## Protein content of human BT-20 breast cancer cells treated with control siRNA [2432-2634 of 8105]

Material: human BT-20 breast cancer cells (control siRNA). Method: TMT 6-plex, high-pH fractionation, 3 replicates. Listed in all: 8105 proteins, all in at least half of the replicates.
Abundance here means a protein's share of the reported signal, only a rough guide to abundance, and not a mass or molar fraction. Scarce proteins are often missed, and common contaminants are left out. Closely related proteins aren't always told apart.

| gene | share (ppm) |
| --- | --- |
| ACSS2 | 96 |
| CUL4A | 96 |
| HOOK2 | 95 |
| KIF16B | 95 |
| NFIC | 95 |
| RBM19 | 95 |
| MCU | 95 |
| UBE2M | 95 |
| HOMER3 | 95 |
| MAP2K2 | 95 |
| UBFD1 | 95 |
| COX6B1 | 95 |
| ITPR1 | 95 |
| KAT7 | 95 |
| PEX14 | 95 |
| PPP6R3 | 95 |
| GTPBP10 | 95 |
| NUDCD3 | 95 |
| DUT | 95 |
| GMPR2 | 95 |
| MRPL28 | 95 |
| ACOT8 | 95 |
| TMEM209 | 95 |
| ALG2 | 95 |
| CFL2 | 94 |
| SNRPC | 94 |
| ATP6V0D1 | 94 |
| CCDC124 | 94 |
| MED12 | 94 |
| RNPS1 | 94 |
| MAP2K3 | 94 |
| H3-7 | 94 |
| GNPDA1 | 94 |
| LGALS8 | 94 |
| TCF25 | 94 |
| MRPL2 | 94 |
| CISD1 | 94 |
| TOR1A | 94 |
| DAXX | 94 |
| IDH3G | 94 |
| MRPL48 | 94 |
| COG1 | 94 |
| NOP16 | 94 |
| PKP4 | 94 |
| TAP1 | 94 |
| APOO | 94 |
| RBBP4 | 93 |
| MRPL9 | 93 |
| NSD1 | 93 |
| PDK3 | 93 |
| PPAT | 93 |
| DHRS4 | 93 |
| AK4 | 93 |
| PTMS | 93 |
| SRSF10 | 93 |
| NEDD4 | 93 |
| DAK | 93 |
| TASOR2 | 93 |
| NDUFV2 | 93 |
| DNAJC19 | 93 |
| PPP1R12C | 93 |
| TXNRD2 | 93 |
| SNX5 | 93 |
| RBBP5 | 93 |
| ZNF609 | 93 |
| ERAP1 | 93 |
| SPAST | 93 |
| TLK1 | 93 |
| SEC11A | 93 |
| ARID2 | 93 |
| TFIP11 | 92 |
| ALPP | 92 |
| ABR | 92 |
| OPHN1 | 92 |
| SEPT10 | 92 |
| ISY1 | 92 |
| RRP8 | 92 |
| RETSAT | 92 |
| DNAJB4 | 92 |
| TBCB | 92 |
| HEXIM1 | 92 |
| SH3BP4 | 92 |
| FNBP4 | 92 |
| ARMT1 | 92 |
| EPHB3 | 92 |
| RABGGTA | 92 |
| OTULIN | 92 |
| GAN | 92 |
| KIF22 | 92 |
| POLR3A | 92 |
| MRPL44 | 92 |
| CLIC3 | 92 |
| ATG3 | 92 |
| EMG1 | 92 |
| PREB | 92 |
| H2AZ1 | 92 |
| TPMT | 92 |
| FRK | 92 |
| RAB5B | 92 |
| XPO4 | 91 |
| FKBP2 | 91 |
| TRIM24 | 91 |
| MED24 | 91 |
| SNX27 | 91 |
| DLGAP5 | 91 |
| DDX50 | 91 |
| DCTN3 | 91 |
| PFKFB2 | 91 |
| CCNB1 | 91 |
| DOCK5 | 91 |
| PFDN2 | 91 |
| RFC5 | 91 |
| SPINT2 | 91 |
| AAGAB | 91 |
| CLPP | 91 |
| OSBPL3 | 91 |
| ACOT2 | 91 |
| MAP7D1 | 91 |
| ADD1 | 91 |
| GNPNAT1 | 91 |
| PDP1 | 91 |
| PIR | 91 |
| AGPAT3 | 91 |
| GOT1 | 90 |
| MCUR1 | 90 |
| SULT2B1 | 90 |
| TRA2A | 90 |
| PHF5A | 90 |
| CASP8 | 90 |
| RIC8A | 90 |
| PALS2 | 90 |
| NAXE | 90 |
| KPNA4 | 90 |
| PDE12 | 90 |
| ALDH1L1 | 90 |
| BBX | 90 |
| FARSA | 90 |
| DHRS7 | 90 |
| HSPA14 | 90 |
| CAV1 | 90 |
| ARHGEF1 | 90 |
| TANC2 | 90 |
| BPNT1 | 90 |
| SDF2 | 90 |
| CDCP1 | 89 |
| THUMPD3 | 89 |
| DCXR | 89 |
| DICER1 | 89 |
| GNAS | 89 |
| KIF13B | 89 |
| CHMP1A | 89 |
| PIP4K2A | 89 |
| VPS50 | 89 |
| PDCD5 | 89 |
| FRYL | 89 |
| DYNLL1 | 89 |
| PSMD9 | 89 |
| WDR46 | 88 |
| TRNT1 | 88 |
| ICAM1 | 88 |
| ESF1 | 88 |
| SCRN1 | 88 |
| MPP7 | 88 |
| TDRD7 | 88 |
| HEBP2 | 88 |
| FANCD2 | 88 |
| TK1 | 88 |
| SRCAP | 88 |
| CHID1 | 88 |
| MGAT2 | 88 |
| CSTF1 | 88 |
| ANKS1A | 88 |
| AIP | 88 |
| SH3BP1 | 87 |
| ELMO3 | 87 |
| PSMB2 | 87 |
| CARS2 | 87 |
| BCR | 87 |
| OSBPL11 | 87 |
| SETD2 | 87 |
| CISD2 | 87 |
| EIF6 | 87 |
| SRSF4 | 87 |
| NBEAL1 | 87 |
| PI4K2A | 87 |
| OTUD6B | 87 |
| EIF4ENIF1 | 87 |
| YY1 | 87 |
| PPWD1 | 87 |
| IMPDH1 | 87 |
| SLC12A2 | 87 |
| COQ8B | 87 |
| POLRMT | 87 |
| SDHAF2 | 87 |
| S100A13 | 87 |
| DIS3L2 | 86 |
| PPAN | 86 |
| ABCB6 | 86 |
| INPP4B | 86 |
| EPS8 | 86 |
| ATP5MG | 86 |
| TRMT1L | 86 |
| GDAP1 | 86 |